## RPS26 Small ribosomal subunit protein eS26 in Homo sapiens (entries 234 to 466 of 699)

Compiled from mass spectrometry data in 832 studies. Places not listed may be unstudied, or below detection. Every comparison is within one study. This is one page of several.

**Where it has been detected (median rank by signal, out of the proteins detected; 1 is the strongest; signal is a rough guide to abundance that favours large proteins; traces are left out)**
  honeycomb cyst airway: no. 660 of 3500 (1 study)
  A549 cells (Homo sapiens with Human adenovirus C serotype 5): no. 840 of 5600 (1 study)
  monocyte-derived macrophages: no. 860 of 5800 (4 studies, 280 to 2000)
  pelvis: no. 830 of 5400 (1 study)
  Caco-2 cells (Homo sapiens with Severe acute respiratory syndrome coronavirus 2): no. 820 of 5200 (3 studies, 410 to 1700)
  peripheral blood mononuclear cells: no. 690 of 3700 (2 studies, 640 to 750)
  monocyte-derived mature dendritic cells (Homo sapiens with Human alphaherpesvirus 1): no. 710 of 3900 (1 study)
  HMC3 cells: no. 1000 of 8100 (2 studies, 360 to 1700)
  lymph node: no. 510 of 2000 (1 study)
  C-33 A cells: no. 420 of 1400 (1 study)
  N/TERT-1 keratinocytes: no. 950 of 6900 (1 study)
  dermal fibroblasts: no. 870 of 5700 (8 studies, middle half 340 to 1400)
  CHLA-266 cells: no. 600 of 2700 (1 study)
  DKFZ-BT66 cells: no. 870 of 5700 (1 study)
  monocytes: no. 590 of 2600 (2 studies, 410 to 770)
  NCI-H2030 cells: no. 1000 of 7900 (1 study)
  iPSC-derived neurons: no. 960 of 6900 (3 studies, 650 to 2100)
  ARPE-19 cells: no. 940 of 6600 (2 studies, 160 to 1700)
  organotypic epidermis: no. 960 of 6700 (1 study)
  myocardium: no. 620 of 2800 (1 study)
  U2OS cells: no. 960 of 6700 (10 studies, middle half 480 to 1400)
  293T cells (Homo sapiens with Severe acute respiratory syndrome coronavirus 2): no. 1000 of 7600 (1 study)
  thymus: no. 660 of 3100 (1 study)
  293T cells: no. 1000 of 7600 (1 study)
  HPAF-II cells: no. 840 of 4900 (1 study)
  LNCaP cells: no. 760 of 4000 (5 studies, 160 to 4000)
  A549 cells (Homo sapiens with Influenza A virus): no. 1100 of 8600 (3 studies, 680 to 1200)
  HFFF2 cells (Homo sapiens with Human betaherpesvirus 5): no. 1000 of 6800 (1 study)
  LPS141 cells: no. 1100 of 8200 (1 study)
  metastatic pancreatic ductal adenocarcinoma tumor: no. 1000 of 7000 (1 study)
  kidney organoids: no. 730 of 3500 (1 study)
  liver microtissues: no. 450 of 1300 (1 study)
  HEK293T cells (Homo sapiens with Human immunodeficiency virus 1): no. 350 of 800 (1 study)
  hTERT RPE-1 cells: no. 1100 of 7800 (2 studies, 230 to 2000)
  MCF-7 cells: no. 920 of 5400 (21 studies, middle half 620 to 1600)
  A375R cells: no. 940 of 5600 (1 study)
  stem cell-derived cerebral organoids: no. 930 of 5600 (1 study)
  22Rv1 cells: no. 810 of 4200 (6 studies, 100 to 2100)
  fibroblasts (Homo sapiens with human cytomegalovirus): no. 1000 of 6600 (1 study)
  kidney: no. 630 of 2500 (3 studies, 420 to 1400)
  SK-MEL-147 cells: no. 1100 of 8000 (1 study)
  vertebra bone marrow: no. 930 of 5400 (1 study)
  primary hepatocytes: no. 930 of 5400 (2 studies, 780 to 1100)
  A431 cells: no. 1100 of 8000 (2 studies, 740 to 1500)
  LUHMES cells: no. 890 of 4700 (2 studies, 290 to 1500)
  HFFF-TERT fibroblasts (Homo sapiens with human cytomegalovirus): no. 990 of 5800 (1 study)
  anterior lens capsule: no. 970 of 5500 (1 study)
  skull bone marrow: no. 860 of 4300 (1 study)
  HEK293 Flp-In cells: no. 1200 of 8400 (1 study)
  THP-1 cells (Homo sapiens with Mycobacterium marinum): no. 730 of 3100 (1 study)
  HFFF2 cells: no. 1100 of 6700 (1 study)
  OKF6/TERT1 cells: no. 860 of 4100 (1 study)
  thyroid: no. 610 of 2000 (2 studies, 560 to 660)
  HEK293T cells (Homo sapiens with Human immunodeficiency virus 2): no. 390 of 820 (1 study)
  iPS cells: no. 780 of 3400 (5 studies, 340 to 850)
  RERF-LC-KJ cells: no. 780 of 3300 (1 study)
  MKN cells: no. 650 of 2200 (1 study)
  breast: no. 820 of 3500 (4 studies, 180 to 1200)
  SK-MEL-2 cells: no. 1200 of 8000 (1 study)
  BT12 cells: no. 670 of 2400 (1 study)
  C-28/I2 cells: no. 860 of 3800 (1 study)
  cerebral cortex: no. 1100 of 6100 (2 studies, 840 to 1300)
  meibomian gland carcinoma cells: no. 850 of 3800 (1 study)
  mature monocyte-derived dendritic cells (Homo sapiens with human herpesvirus 2): no. 860 of 3800 (1 study)
  pancreatic cancer cell lines: no. 830 of 3500 (1 study)
  BPH1 cells: no. 560 of 1600 (1 study)
  SW480 and SW620 cells: no. 850 of 3700 (1 study)
  stem cell-derived cardiomyocyte aggregates: no. 890 of 4000 (1 study)
  T2 cells: no. 970 of 4700 (1 study)
  tonsil: no. 670 of 2200 (1 study)
  retina: no. 920 of 4100 (2 studies, 790 to 1000)
  colorectal cancer organoids: no. 980 of 4600 (4 studies, 590 to 2600)
  cartilage chondrocytes: no. 800 of 3100 (1 study)
  urothelial cells (Homo sapiens with BK polyomavirus): no. 1300 of 7500 (1 study)
  HFFF-TERT fibroblasts (Homo sapiens with Vaccinia virus): no. 1200 of 6900 (2 studies, 1000 to 1400)
  Huh7 cells (Homo sapiens with Severe acute respiratory syndrome coronavirus 2): no. 1300 of 7600 (1 study)
  AMO-1 cells: no. 920 of 3900 (2 studies, 710 to 1100)
  renal proximal tubular epithelial cells: no. 1300 of 7500 (1 study)
  fibroblasts (Homo sapiens with Human betaherpesvirus 5): no. 1200 of 6900 (1 study)
  HFFF-TERT fibroblasts: no. 1200 of 6900 (2 studies, 1100 to 1300)
  coronary artery smooth muscle cells: no. 890 of 3600 (2 studies, 880 to 910)
  heart: no. 980 of 4200 (3 studies, 630 to 1700)
  renal proximal tubular epithelial cells (Homo sapiens with BK polyomavirus): no. 1300 of 7500 (1 study)
  urothelial cells: no. 1300 of 7500 (1 study)
  iPSC-derived cardiomyocytes: no. 1200 of 6400 (4 studies, 740 to 1700)
  Burkitt lymphoma tumor: no. 1100 of 4900 (1 study)
  saliva: no. 530 of 1200 (1 study)
  MDA-MB-468 cells: no. 1300 of 6700 (3 studies, 360 to 3300)
  U937 cells: no. 1100 of 5400 (4 studies, 260 to 1900)
  BLM cells: no. 1400 of 7700 (1 study)
  placental villi (Homo sapiens with Zika virus): no. 880 of 3200 (1 study)
  iPSC-derived cortical neurons: no. 1200 of 5500 (2 studies, 210 to 2100)
  SiHa cells: no. 600 of 1400 (1 study)
  craniopharyngioma: no. 960 of 3600 (1 study)
  tear fluid: no. 890 of 3100 (3 studies, 890 to 1200)
  NUGC cells: no. 760 of 2200 (1 study)
  SGBS preadipocytes: no. 820 of 2600 (1 study)
  fibroblasts: no. 1300 of 6800 (5 studies, 250 to 2200)
  adrenal gland: no. 1100 of 4900 (2 studies, 580 to 1700)
  LNCaP-abl cells: no. 700 of 1900 (1 study)
  exocrine pancreas: no. 1200 of 5800 (2 studies, 140 to 2300)
  T47D cells: no. 1200 of 5200 (6 studies, 88 to 3500)
  Ewing sarcoma xenograft tumors (Homo sapiens with Mus musculus): no. 1200 of 5600 (1 study)
  alveoli: no. 600 of 1400 (1 study)
  VCaP cells: no. 1400 of 7100 (1 study)
  iPSC-derived microglia: no. 1300 of 6700 (2 studies, 1300 to 1400)
  HL-60 cells: no. 980 of 3600 (2 studies, 650 to 1300)
  articular chondrocytes: no. 1400 of 7200 (1 study)
  BeWo b30 cells: no. 1100 of 4000 (1 study)
  prostate cancer organoids: no. 1400 of 7100 (1 study)
  fibroblastic foci: no. 880 of 2700 (1 study)
  tumor pericytes: no. 1300 of 5600 (1 study)
  differentiated neural progenitor cells: no. 1300 of 5900 (1 study)
  cerebellum: no. 1100 of 3800 (2 studies, 300 to 1800)
  semen: no. 740 of 1800 (1 study)
  Capan-2 cells: no. 1200 of 4900 (1 study)
  sperm: no. 990 of 3200 (4 studies, 390 to 2100)
  frontal cortex: no. 1300 of 5300 (2 studies, 1000 to 1500)
  anus: no. 900 of 2600 (1 study)
  Tig120 fibroblasts: no. 1000 of 3500 (1 study)
  endometrium: no. 1100 of 4000 (1 study)
  HMy2.C1R cells: no. 1600 of 7700 (1 study)
  NCI-H292 cells: no. 810 of 2000 (1 study)
  neural stem cells: no. 1600 of 8400 (2 studies, 540 to 2800)
  mature monocyte-derived dendritic cells (Homo sapiens with human herpesvirus 1): no. 1100 of 3800 (1 study)
  GSC456 glioblastoma stem cells: no. 1500 of 7000 (1 study)
  Ishikawa cells: no. 1500 of 6800 (1 study)
  THP-1 macrophages (Homo sapiens with Vaccinia virus): no. 1500 of 7200 (1 study)
  acute myeloid leukemia cells: no. 1200 of 4300 (1 study)
  WPMY-1 cells: no. 1000 of 3100 (1 study)
  bile duct: no. 970 of 2800 (2 studies, 240 to 1700)
  MRC-5 cells: no. 1300 of 4700 (2 studies, 410 to 2200)
  chronic lymphocytic leukemia cells: no. 1200 of 4000 (2 studies, 770 to 1600)
  perirhinal cortex: no. 1300 of 4900 (1 study)
  kidney cortex: no. 1100 of 3600 (2 studies, 540 to 1700)
  A673 cells: no. 1500 of 5900 (2 studies, 1100 to 1800)
  pancreatic duct-like organoids: no. 1400 of 5200 (2 studies, 1000 to 1700)
  cerebral organoids: no. 1600 of 6800 (3 studies, 1000 to 4300)
  A549-ACE2 cells: no. 1600 of 6300 (1 study)
  Kasumi-1 cells: no. 1300 of 4300 (2 studies, 350 to 2200)
  Hs 578T cells: no. 1500 of 5600 (2 studies, 910 to 2000)
  pancreatic stroma: no. 880 of 2000 (1 study)
  tumor-associated macrophages: no. 1300 of 4700 (2 studies, 1200 to 1500)
  liver: no. 1400 of 5200 (10 studies, middle half 970 to 1800)
  CD4+ T cells: no. 1400 of 4900 (2 studies, 710 to 2100)
  pluripotent stem cells: no. 1500 of 5600 (1 study)
  tumor interstitial fluid: no. 960 of 2200 (1 study)
  patient-derived tumoroids: no. 1700 of 6600 (1 study)
  induced neurons: no. 1600 of 6400 (5 studies, 370 to 2300)
  A549-ACE2 cells (Homo sapiens with Severe acute respiratory syndrome coronavirus 2): no. 1600 of 6300 (1 study)
  mature monocyte-derived dendritic cells: no. 1300 of 3800 (1 study)
  adrenal medulla: no. 1000 of 2400 (1 study)
  occipital cortex: no. 1300 of 3800 (1 study)
  skeletal muscle: no. 1100 of 2700 (9 studies, middle half 660 to 1300)
  UM-UC-3 cells: no. 1300 of 4100 (2 studies, 530 to 2200)
  glomerulus: no. 800 of 1400 (3 studies, 510 to 860)
  1BR3-hTERT cells: no. 1800 of 7400 (1 study)
  AML cells: no. 1500 of 5200 (2 studies, 270 to 2800)
  T-ALL cells: no. 1800 of 7500 (1 study)
  BT-20 cells: no. 2000 of 8100 (1 study)
  temporal cortex: no. 1600 of 5300 (1 study)
  skin: no. 1300 of 3400 (7 studies, 150 to 3500)
  A549 cells (Homo sapiens with Simian adenovirus Y25 with Severe acute respiratory syndrome coronavirus 2): no. 1800 of 6400 (1 study)
  SNU-423 cells: no. 1800 of 6600 (1 study)
  medulloblastoma: no. 2000 of 7700 (2 studies, 890 to 3000)
  exocrine pancreas parenchyma: no. 1100 of 2500 (1 study)
  U1 cells (Homo sapiens with Human immunodeficiency virus 1): no. 1800 of 6400 (1 study)
  liver spheroids: no. 870 of 1500 (1 study)
  proximal tubular epithelial cells: no. 1800 of 6400 (1 study)
  CD4+CCR6+ T cells: no. 1600 of 5000 (1 study)
  sonicate fluid: no. 1200 of 2700 (1 study)
  paraganglioma: no. 1400 of 3500 (1 study)
  astrocytes (Homo sapiens with Human immunodeficiency virus 1 with Severe acute respiratory syndrome coronavirus 2): no. 1700 of 5600 (1 study)
  Hep3B2.1-7 cells: no. 1900 of 6600 (1 study)
  cultured adipocytes: no. 1800 of 6000 (1 study)
  midbrain organoids: no. 1900 of 6300 (1 study)
  D283 Med cells: no. 2300 of 9600 (1 study)
  colorectal tumor: no. 2200 of 8000 (2 studies, 1300 to 3000)
  HFFF-TERT fibroblasts (Homo sapiens with Human betaherpesvirus 5): no. 2000 of 7000 (2 studies, 1900 to 2200)
  MCF7-TR cells: no. 880 of 1300 (1 study)
  ACH-3P cells: no. 1300 of 2600 (1 study)
  prostate tumor xenograft: no. 960 of 1500 (1 study)
  astrocytes (Homo sapiens with Severe acute respiratory syndrome coronavirus 2): no. 1900 of 5600 (1 study)
  SUM159PT cells: no. 2000 of 6400 (2 studies, 840 to 3200)
  fibroblasts (Homo sapiens with Murine respirovirus): no. 2200 of 7300 (1 study)
  OCI cells: no. 1400 of 2900 (1 study)
  dermal microvascular endothelial cells: no. 2100 of 6700 (2 studies, 210 to 4100)
  SK-BR-3 cells: no. 2000 of 5700 (2 studies, 640 to 3300)
  pericytes: no. 2100 of 6500 (1 study)
  giant cell tumor of bone cells: no. 2200 of 7000 (1 study)
  infrarenal aorta: no. 1300 of 2300 (1 study)
  SNU-C5 cells (Homo sapiens with Escherichia coli): no. 2500 of 9100 (1 study)
  mammary xenograft tumor (Homo sapiens with Mus musculus): no. 2400 of 8100 (1 study)
  adipocytes: no. 1500 of 3000 (1 study)
  synovial fibroblasts: no. 1300 of 2200 (1 study)
  MRC-5 cells (Homo sapiens with Simian adenovirus Y25 with Severe acute respiratory syndrome coronavirus 2): no. 2100 of 5900 (1 study)
  BT-549 cells: no. 2100 of 5900 (4 studies, 180 to 2400)
  myospheres: no. 1400 of 2500 (1 study)
  entorhinal cortex: no. 1900 of 4800 (1 study)
  internal thoracic artery endothelial cells: no. 1500 of 3000 (1 study)
  substantia nigra: no. 2000 of 5000 (2 studies, 670 to 3300)
  blood neutrophils: no. 1800 of 4100 (5 studies, 770 to 2400)
  kidney tubules: no. 2000 of 5000 (1 study)
  osteosarcoma cells: no. 2400 of 7100 (1 study)
  pancreatic cancer cells: no. 2400 of 7000 (2 studies, 800 to 4100)
  EA.hy926 cells: no. 2600 of 7900 (2 studies, 510 to 4700)
  oocytes: no. 1300 of 1900 (1 study)
  mitral valve: no. 1600 of 3000 (1 study)
  premotor cortex: no. 1800 of 3700 (1 study)
  glioblastoma cells: no. 2400 of 6400 (3 studies, 1000 to 3800)
  kidney tubular epithelial cells: no. 2900 of 9200 (1 study)
  HCA2 fibroblasts: no. 1300 of 2000 (1 study)
  SNU-C5 cells: no. 2700 of 8000 (1 study)
  right atrium: no. 2200 of 5200 (2 studies, 1700 to 2600)
  white matter: no. 2200 of 5200 (2 studies, 1400 to 3000)
  lymphoblastoid cells: no. 1800 of 3600 (2 studies, 1400 to 2300)
  Flp-In 293 cells: no. 2700 of 7700 (1 study)
  cortical organoids: no. 2200 of 4800 (3 studies, 2100 to 2600)
  tumor: no. 2500 of 6200 (1 study)
  cancer-associated fibroblasts: no. 2600 of 6700 (2 studies, 2500 to 2700)
  RD cells (Homo sapiens with Enterovirus A71): no. 1600 of 2600 (1 study)
  skeletal muscle myotubes: no. 1800 of 3300 (1 study)
  SW1710 cells: no. 1600 of 2500 (1 study)
  left atrium: no. 2300 of 5300 (1 study)
  iPSC-derived cardioids: no. 2200 of 4600 (1 study)
  MOLT-4 cells: no. 2300 of 5000 (1 study)
  cancer cell lines: no. 2700 of 6600 (1 study)
  osteoblasts: no. 2800 of 7100 (1 study)
  left ventricle: no. 2300 of 5000 (3 studies, 1900 to 2600)
  pericytes (Homo sapiens with Human immunodeficiency virus 1 with Severe acute respiratory syndrome coronavirus 2): no. 2700 of 6500 (1 study)
  3D bone model: no. 1900 of 3300 (1 study)
  placenta: no. 1700 of 2500 (1 study)
  pericytes (Homo sapiens with Severe acute respiratory syndrome coronavirus 2): no. 2700 of 6500 (1 study)